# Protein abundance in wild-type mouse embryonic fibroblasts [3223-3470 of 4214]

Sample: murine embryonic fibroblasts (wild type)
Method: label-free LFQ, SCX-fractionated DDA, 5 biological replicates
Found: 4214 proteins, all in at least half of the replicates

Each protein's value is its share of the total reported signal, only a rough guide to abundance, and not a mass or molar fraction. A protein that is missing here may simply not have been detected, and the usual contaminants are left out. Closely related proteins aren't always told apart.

gene name	protein id	name	amount (ppm)	detected in
Stag2	O35638	Cohesin subunit SA-2	19	5/5
Eif2b4	Q61749	Translation initiation factor eIF2B subunit delta	19	5/5
Rbpms	Q9WVB0	RNA-binding protein with multiple splicing	19	4/5
Zc3h14	Q8BJ05	Zinc finger CCCH domain-containing protein 14	19	5/5
Fbxo6	Q9QZN4	F-box only protein 6	19	5/5
Cdkn1a	P39689	Cyclin-dependent kinase inhibitor 1	19	5/5
Senp3	Q9EP97	Sentrin-specific protease 3	19	5/5
Dnmt1	P13864	DNA (cytosine-5)-methyltransferase 1	18	5/5
Morf4l2	Q9R0Q4	Mortality factor 4-like protein 2	18	4/5
Morf4l1	P60762	Mortality factor 4-like protein 1	18	5/5
Tamm41	Q3TUH1	Phosphatidate cytidylyltransferase, mitochondrial	18	5/5
Klhl9/Klhl13	Q6ZPT1	Kelch-like protein 9	18	4/5
Rabif	Q91X96	Guanine nucleotide exchange factor MSS4	18	5/5
Stx18	Q8VDS8	Syntaxin-18	18	5/5
Phyhd1	Q9DB26	Phytanoyl-CoA dioxygenase domain-containing protein 1	18	4/5
Mid1	O70583	E3 ubiquitin-protein ligase Midline-1	18	5/5
Grk2	Q99MK8	Beta-adrenergic receptor kinase 1	18	5/5
Nmi	O35309	N-myc-interactor	18	4/5
Tbl2	Q9R099	Transducin beta-like protein 2	18	5/5
Pcid2	Q8BFV2	PCI domain-containing protein 2	18	5/5
Adnp	Q9Z103	Activity-dependent neuroprotector homeobox protein	18	5/5
Armcx2	Q6A058	Armadillo repeat-containing X-linked protein 2	18	5/5
Tradd	Q3U0V2	Tumor necrosis factor receptor type 1-associated DEATH domain protein	18	5/5
Baiap2	Q8BKX1	BAR/IMD domain-containing adapter protein 2	18	5/5
Col14a1	Q80X19	Collagen alpha-1(XIV) chain	18	4/5
Rasa3	Q60790	Ras GTPase-activating protein 3	18	5/5
Kpna1	Q60960	Importin subunit alpha-5	18	5/5
Exoc6b	A6H5Z3	Exocyst complex component 6B	18	5/5
Mrpl47	Q8K2Y7	Large ribosomal subunit protein uL29m	18	5/5
Usp24	B1AY13	Ubiquitin carboxyl-terminal hydrolase 24	18	5/5
Slc16a1	P53986	Monocarboxylate transporter 1	18	5/5
Anapc2	Q8BZQ7	Anaphase-promoting complex subunit 2	18	5/5
Cnot9	Q9JKY0	CCR4-NOT transcription complex subunit 9	18	5/5
Prp4k	Q61136	Serine/threonine-protein kinase PRP4 homolog	18	5/5
Mrpl1	Q99N96	Large ribosomal subunit protein uL1m	18	4/5
Wdr44	Q6NVE8	WD repeat-containing protein 44	18	5/5
Ube3c	Q80U95	Ubiquitin-protein ligase E3C	18	5/5
Crat	P47934	Carnitine O-acetyltransferase	18	5/5
Cnot3	Q8K0V4	CCR4-NOT transcription complex subunit 3	18	5/5
Ctage5	H3BKL6	Melanoma inhibitory activity protein 2	18	5/5
Ankmy2	Q3TPE9	Ankyrin repeat and MYND domain-containing protein 2	18	4/5
Stambp	Q9CQ26	STAM-binding protein	18	5/5
Rad50	P70388	DNA repair protein RAD50	18	5/5
Hscb	Q8K3A0	Iron-sulfur cluster co-chaperone protein HscB	18	4/5
Dimt1	Q9D0D4	Dimethyladenosine transferase	18	5/5
Lrch3	Q8BVU0	DISP complex protein LRCH3	18	5/5
Nip7	Q9CXK8	60S ribosome subunit biogenesis protein NIP7 homolog	18	3/5
Heatr3	Q8BQM4	HEAT repeat-containing protein 3	18	5/5
Foxk1	P42128	Forkhead box protein K1	18	5/5
Irf2bp1	Q8R3Y8	Interferon regulatory factor 2-binding protein 1	18	5/5
Erbin	Q80TH2	Erbin	18	5/5
Kdm1a	Q6ZQ88	Lysine-specific histone demethylase 1A	18	5/5
Sidt2	Q8CIF6	SID1 transmembrane family member 2	18	5/5
Ppp4r2	Q0VGB7	Serine/threonine-protein phosphatase 4 regulatory subunit 2	18	5/5
Gnl2	Q99LH1	Nucleolar GTP-binding protein 2	18	5/5
Ipo13	Q8K0C1	Importin-13	18	5/5
Smpd1	Q04519	Sphingomyelin phosphodiesterase	18	5/5
Trappc11	B2RXC1	Trafficking protein particle complex subunit 11	18	5/5
Ncor2	Q9WU42	Nuclear receptor corepressor 2	18	5/5
Klc2	O88448	Kinesin light chain 2	18	5/5
Rbm10	Q99KG3	RNA-binding protein 10	18	5/5
Cebpz	P53569	CCAAT/enhancer-binding protein zeta	18	5/5
Noc4l	Q8BHY2	Nucleolar complex protein 4 homolog	18	5/5
Rnf214	Q8BFU3	RING finger protein 214	18	5/5
Ttc38	A3KMP2	Tetratricopeptide repeat protein 38	18	5/5
Trmt5	Q9D0C4	tRNA (guanine(37)-N(1))-methyltransferase	18	5/5
Pdzd8	B9EJ80	PDZ domain-containing protein 8	18	5/5
Slc35a4	A0A087WQH8		18	4/5
Ipo11	Q8K2V6	Importin-11	18	5/5
Inpp5a	Q7TNC9	Inositol polyphosphate-5-phosphatase A	18	5/5
Parp9	Q8CAS9	Protein mono-ADP-ribosyltransferase PARP9	18	5/5
Emg1	O35130	Ribosomal RNA small subunit methyltransferase NEP1	17	5/5
Acox3	Q9EPL9	Peroxisomal acyl-coenzyme A oxidase 3	17	5/5
Tnfrsf10b	Q9QZM4	Tumor necrosis factor receptor superfamily member 10B	17	5/5
Sec11a	Q9R0P6	Signal peptidase complex catalytic subunit SEC11A	17	5/5
Ntmt1	Q8R2U4	N-terminal Xaa-Pro-Lys N-methyltransferase 1	17	4/5
Zzef1	Q5SSH7	Zinc finger ZZ-type and EF-hand domain-containing protein 1	17	5/5
Ifi35	Q9D8C4	Interferon-induced 35 kDa protein homolog	17	4/5
Cwf19l1	Q8CI33	CWF19-like protein 1	17	5/5
Nmt2	O70311	Glycylpeptide N-tetradecanoyltransferase 2	17	5/5
Peg3	Q3URU2	Paternally-expressed gene 3 protein	17	5/5
Mtor	Q9JLN9	Serine/threonine-protein kinase mTOR	17	5/5
Anapc5	Q8BTZ4	Anaphase-promoting complex subunit 5	17	5/5
Prxl2b	Q9DB60	Prostamide/prostaglandin F synthase	17	5/5
Uevld	Q3U1V6	Ubiquitin-conjugating enzyme E2 variant 3	17	5/5
Tmf1	B9EKI3	TATA element modulatory factor	17	5/5
Mrps26	Q80ZS3	Small ribosomal subunit protein mS26	17	5/5
Gatad2a	Q8CHY6	Transcriptional repressor p66 alpha	17	5/5
Polr2g	P62488	DNA-directed RNA polymerase II subunit RPB7	17	5/5
Dr1	Q91WV0	Protein Dr1	17	5/5
Timm17b	Q9Z0V7	Mitochondrial import inner membrane translocase subunit Tim17-B	17	4/5
Sqor	Q9R112	Sulfide:quinone oxidoreductase, mitochondrial	17	5/5
Tyms	P07607	Thymidylate synthase	17	3/5
Mrtfb	P59759	Myocardin-related transcription factor B	17	5/5
Dpp9	Q8BVG4	Dipeptidyl peptidase 9	17	5/5
Cdc42bpa	Q3UU96	Serine/threonine-protein kinase MRCK alpha	17	5/5
Hmgn5	Q9JL35	High mobility group nucleosome-binding domain-containing protein 5	17	5/5
Trappc4	Q9ES56	Trafficking protein particle complex subunit 4	17	5/5
Golga4	Q91VW5	Golgin subfamily A member 4	17	5/5
Rbm27	Q5SFM8	RNA-binding protein 27	17	5/5
Znf638	Q61464	Zinc finger protein 638	17	5/5
Aebp1	Q640N1	Adipocyte enhancer-binding protein 1	17	5/5
Qtrt1	Q9JMA2	Queuine tRNA-ribosyltransferase catalytic subunit 1	17	5/5
Sccpdh	Q8R127	Saccharopine dehydrogenase-like oxidoreductase	17	5/5
Zc3h7b	F8VPP8	Zinc finger CCCH type containing 7B	17	5/5
Vps52	Q8C754	Vacuolar protein sorting-associated protein 52 homolog	17	5/5
Il1rn	P25085	Interleukin-1 receptor antagonist protein	17	5/5
Stambpl1	Q76N33	AMSH-like protease	17	5/5
Cdc27	A2A6Q5	Cell division cycle protein 27 homolog	17	5/5
Vma22	Q8VE99	Vacuolar ATPase assembly protein VMA22	17	5/5
Tmem120a	Q8C1E7	Transmembrane protein 120A	17	4/5
Tnpo3	Q6P2B1	Transportin-3	17	5/5
Ikbkg	O88522	NF-kappa-B essential modulator	17	5/5
Fads3	Q9JJE7	Fatty acid desaturase 3	17	5/5
Noc2l	Q9WV70	Nucleolar complex protein 2 homolog	17	5/5
Man1a2	P39098	Mannosyl-oligosaccharide 1,2-alpha-mannosidase IB	17	4/5
Mark2	Q05512	Serine/threonine-protein kinase MARK2	17	5/5
Prkag1	O54950	5'-AMP-activated protein kinase subunit gamma-1	17	5/5
Ptpn2	Q06180	Tyrosine-protein phosphatase non-receptor type 2	17	4/5
Ubr2	Q6WKZ8	E3 ubiquitin-protein ligase UBR2	17	5/5
Tjap1	Q9DCD5	Tight junction-associated protein 1	17	5/5
Ergic3	Q9CQE7	Endoplasmic reticulum-Golgi intermediate compartment protein 3	17	4/5
Trim56	Q80VI1	E3 ubiquitin-protein ligase TRIM56	17	5/5
Lyn	P25911	Tyrosine-protein kinase Lyn	17	5/5
Hemk2	Q6SKR2	Methyltransferase HEMK2	17	5/5
Scfd2	Q8BTY8	Sec1 family domain-containing protein 2	17	5/5
Ccdc134	Q8C7V8	Coiled-coil domain-containing protein 134	17	5/5
Atp2b4	Q6Q477	Plasma membrane calcium-transporting ATPase 4	17	5/5
Xrcc6	P23475	X-ray repair cross-complementing protein 6	17	5/5
Ddx27	Q921N6	Probable ATP-dependent RNA helicase DDX27	17	5/5
Epb41	P48193	Protein 4.1	17	4/5
Ube2q1	Q7TSS2	Ubiquitin-conjugating enzyme E2 Q1	17	5/5
Txnrd2	Q9JLT4	Thioredoxin reductase 2, mitochondrial	17	4/5
Fcgrt	Q61559	IgG receptor FcRn large subunit p51	17	3/5
Xpo7	Q9EPK7	Exportin-7	17	5/5
Serpinb1a	Q9D154	Leukocyte elastase inhibitor A	17	5/5
Bod1l	E9Q6J5	Biorientation of chromosomes in cell division protein 1-like 1	17	5/5
Amacr	O09174	Alpha-methylacyl-CoA racemase	17	5/5
Dhrs7b	Q99J47	Dehydrogenase/reductase SDR family member 7B	17	5/5
Trappc6b	Q9D289	Trafficking protein particle complex subunit 6B	17	5/5
Fahd1	Q8R0F8	Oxaloacetate tautomerase FAHD1, mitochondrial	17	5/5
Ppp1r8	Q8R3G1	Nuclear inhibitor of protein phosphatase 1	17	4/5
Wars2	Q9CYK1	Tryptophan--tRNA ligase, mitochondrial	17	5/5
Mcl1	P97287	Induced myeloid leukemia cell differentiation protein Mcl-1 homolog	17	4/5
Dhcr7	O88455	7-dehydrocholesterol reductase	17	3/5
Smpd2	O70572	Sphingomyelin phosphodiesterase 2	17	4/5
Arhgap5	P97393	Rho GTPase-activating protein 5	17	5/5
Ralbp1	Q62172	RalA-binding protein 1	17	5/5
Pus10	Q9D3U0	tRNA pseudouridine synthase Pus10	17	5/5
Myo1f	P70248	Unconventional myosin-If	17	5/5
Wdr46	Q9Z0H1	WD repeat-containing protein 46	17	5/5
Pcbp4	P57724	Poly(rC)-binding protein 4	16	4/5
Rrp1b	Q91YK2	Ribosomal RNA processing protein 1 homolog B	16	5/5
Parp12	Q8BZ20	Protein mono-ADP-ribosyltransferase PARP12	16	5/5
Mfn1	Q811U4	Mitofusin-1	16	5/5
Cc2d1b	Q8BRN9	Coiled-coil and C2 domain-containing protein 1B	16	5/5
Dtymk	P97930	Thymidylate kinase	16	5/5
Dennd4c	A6H8H2	DENN domain-containing protein 4C	16	5/5
Lrrc57	Q9D1G5	Leucine-rich repeat-containing protein 57	16	5/5
Ankle2	Q6P1H6	Ankyrin repeat and LEM domain-containing protein 2	16	5/5
Ankrd13a	Q80UP5	Ankyrin repeat domain-containing protein 13A	16	5/5
Yipf3	Q3UDR8	Protein YIPF3	16	5/5
Stbd1	Q8C7E7	Starch-binding domain-containing protein 1	16	4/5
Hk3	Q3TRM8	Hexokinase-3	16	5/5
Galc	P54818	Galactocerebrosidase	16	4/5
Fdx2	Q9CPW2	Ferredoxin-2, mitochondrial	16	4/5
Vps37a	Q8CHS8	Vacuolar protein sorting-associated protein 37A	16	5/5
Dcp1a	Q91YD3	mRNA-decapping enzyme 1A	16	5/5
Exosc9	Q9JHI7	Exosome complex component RRP45	16	4/5
Rcbtb2	Q99LJ7	RCC1 and BTB domain-containing protein 2	16	4/5
Ahctf1	Q8CJF7	Protein ELYS	16	5/5
Pcm1	Q9R0L6	Pericentriolar material 1 protein	16	5/5
Camlg	P49070	Guided entry of tail-anchored proteins factor CAMLG	16	4/5
Sun1	Q9D666	SUN domain-containing protein 1	16	4/5
Smad4	P97471	Mothers against decapentaplegic homolog 4	16	4/5
Wdr48	Q8BH57	WD repeat-containing protein 48	16	5/5
Plcb4	Q91UZ1	Phosphoinositide phospholipase C	16	5/5
Noc3l	Q8VI84	Nucleolar complex protein 3 homolog	16	5/5
Ppan	Q91YU8	Suppressor of SWI4 1 homolog	16	4/5
Triap1	Q9D8Z2	TP53-regulated inhibitor of apoptosis 1	16	4/5
Chchd1	Q9CQA6	Small ribosomal subunit protein mS37	16	3/5
Lsm14a	Q8K2F8	Protein LSM14 homolog A	16	5/5
Anapc7	Q9WVM3	Anaphase-promoting complex subunit 7	16	5/5
Ciao1	Q99KN2	Probable cytosolic iron-sulfur protein assembly protein CIAO1	16	3/5
Ppp1r12c	Q3UMT1	Protein phosphatase 1 regulatory subunit 12C	16	5/5
Micu1	Q8VCX5	Calcium uptake protein 1, mitochondrial	16	5/5
Tigar	Q8BZA9	Fructose-2,6-bisphosphatase TIGAR	16	5/5
Setd7	Q8VHL1	Histone-lysine N-methyltransferase SETD7	16	5/5
Dctn5	Q9QZB9	Dynactin subunit 5	16	5/5
Nbn	Q9R207	Nibrin	16	5/5
Akt2	Q60823	RAC-beta serine/threonine-protein kinase	16	5/5
Arhgef12	Q8R4H2	Rho guanine nucleotide exchange factor 12	16	5/5
Bcl9l	Q67FY2	B-cell CLL/lymphoma 9-like protein	16	5/5
Mfap1b/Mfap1a	C0HKD9	Microfibrillar-associated protein 1B	16	5/5
Itch	Q8C863	E3 ubiquitin-protein ligase Itchy	16	5/5
Dusp12	Q9D0T2	Dual specificity protein phosphatase 12	16	4/5
Washc3	Q9CR27	WASH complex subunit 3	16	5/5
Mbd3	Q9Z2D8	Methyl-CpG-binding domain protein 3	16	5/5
Grsf1	Q8C5Q4	G-rich sequence factor 1	16	5/5
Rdh14	Q9ERI6	Retinol dehydrogenase 14	16	5/5
Stn1	Q8K2X3	CST complex subunit STN1	16	5/5
Fyttd1	Q91Z49	UAP56-interacting factor	16	5/5
Cpsf4	Q8BQZ5	Cleavage and polyadenylation specificity factor subunit 4	16	5/5
Timm10	P62073	Mitochondrial import inner membrane translocase subunit Tim10	16	4/5
Rbm34	Q8C5L7	RNA-binding protein 34	16	5/5
Rdh13	Q8CEE7	Retinol dehydrogenase 13	16	5/5
Scrn3	Q3TMH2	Secernin-3	16	4/5
Msh6	P54276	DNA mismatch repair protein Msh6	16	5/5
Tut7	Q5BLK4	Terminal uridylyltransferase 7	16	5/5
Znfx1	Q8R151	NFX1-type zinc finger-containing protein 1	16	5/5
Myo7a	P97479	Unconventional myosin-VIIa	16	5/5
Gcdh	Q60759	Glutaryl-CoA dehydrogenase, mitochondrial	16	5/5
Evl	P70429	Ena/VASP-like protein	16	5/5
Hypk	Q9CR41	Huntingtin-interacting protein K	16	3/5
Antxr1	Q9CZ52	Anthrax toxin receptor 1	16	4/5
Otud7b	B2RUR8	OTU domain-containing protein 7B	16	5/5
Aamp	Q3TJ22	Angio-associated migratory cell protein	16	5/5
Atg16l1	Q8C0J2	Autophagy-related protein 16-1	16	5/5
Nqo1	Q64669	NAD(P)H dehydrogenase [quinone] 1	16	3/5
Glt8d1	Q6NSU3	Glycosyltransferase 8 domain-containing protein 1	16	4/5
Rptor	Q8K4Q0	Regulatory-associated protein of mTOR	16	4/5
Rftn1	Q6A0D4	Raftlin	16	5/5
Limd1	Q9QXD8	LIM domain-containing protein 1	16	5/5
Rcl1	Q9JJT0	RNA 3'-terminal phosphate cyclase-like protein	16	5/5
Ddx56	Q9D0R4	Probable ATP-dependent RNA helicase DDX56	16	5/5
Psmd10	Q9Z2X2	26S proteasome non-ATPase regulatory subunit 10	15	5/5
Rrp8	Q9DB85	Ribosomal RNA-processing protein 8	15	5/5
Ptgr2	Q8VDQ1	Prostaglandin reductase 2	15	5/5
Map2k3	O09110	Dual specificity mitogen-activated protein kinase kinase 3	15	5/5
Rabgef1	Q9JM13	Rab5 GDP/GTP exchange factor	15	5/5
Exosc10	P56960	Exosome complex component 10	15	5/5
Oxr1	Q4KMM3	Oxidation resistance protein 1	15	5/5
Il6st	Q00560	Interleukin-6 receptor subunit beta	15	5/5
Tubgcp2	Q921G8	Gamma-tubulin complex component 2	15	5/5
Serhl	Q9EPB5	Serine hydrolase-like protein	15	5/5
Shmt1	P50431	Serine hydroxymethyltransferase, cytosolic	15	5/5
Cobll1	Q3UMF0	Cordon-bleu protein-like 1	15	5/5
Top3b	Q9Z321	DNA topoisomerase 3-beta-1	15	5/5
Isca2	Q9DCB8	Iron-sulfur cluster assembly 2 homolog, mitochondrial	15	5/5
Epha3	P29319	Ephrin type-A receptor 3	15	5/5
Dnase2	P56542	Deoxyribonuclease-2-alpha	15	5/5
Slc12a7	Q9WVL3	Solute carrier family 12 member 7	15	5/5
Relch	Q148V7	RAB11-binding protein RELCH	15	5/5
Tmem106b	Q80X71	Transmembrane protein 106B	15	5/5
Abhd4	Q8VD66	(Lyso)-N-acylphosphatidylethanolamine lipase	15	3/5
Pold1	P52431	DNA polymerase delta catalytic subunit	15	5/5
Ctsk	P55097	Cathepsin K	15	4/5
Col7a1	Q63870	Collagen alpha-1(VII) chain	15	4/5